Sus scrofa Talin-1 (A0A480KC92)

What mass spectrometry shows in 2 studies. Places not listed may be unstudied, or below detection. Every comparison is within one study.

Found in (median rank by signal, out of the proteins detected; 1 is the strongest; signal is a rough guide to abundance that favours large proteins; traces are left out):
* small intestine submucosa	no. 19 of 1300 (1 study)
* vocal fold	no. 86 of 1600 (1 study)
* heart	no. 180 of 1400 (1 study)